== Dihydrolipoyllysine-residue succinyltransferase component of 2-oxoglutarate dehydrogenase complex (sucB), Pseudomonas putida ==

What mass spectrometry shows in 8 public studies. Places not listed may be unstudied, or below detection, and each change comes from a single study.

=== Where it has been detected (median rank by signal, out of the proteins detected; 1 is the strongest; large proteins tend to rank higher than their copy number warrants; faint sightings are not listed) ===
* cultured cells; rank 52 of 2100 (8 studies, middle half 40 to 68)

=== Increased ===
* acetate vs glucose as sole carbon source, in rhamnolipid-producing Pseudomonas putida JAG1 (KT2440 derivative) cells grown in M9 mineral medium: 1.8-fold (n=5)

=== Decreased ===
* CRISPRi PP_0368+PP_0528+PP_0812 vs control strain, in Pseudomonas putida KT2440 CRISPRi strains engineered for isoprenol production: 1.5-fold (n=3)
* CRISPRi PP_0368+PP_0751+PP_0812 vs control strain, in Pseudomonas putida KT2440 CRISPRi strains engineered for isoprenol production: 1.8-fold (n=3)
* CRISPRi PP_0368+PP_0751+PP_4189 vs control strain, in Pseudomonas putida KT2440 CRISPRi strains engineered for isoprenol production: 4.2-fold (n=3)
* CRISPRi PP_0368+PP_0812+PP_0813+PP_0815 vs control strain, in Pseudomonas putida KT2440 CRISPRi strains engineered for isoprenol production: 1.6-fold (n=3); this study has 15 more such comparisons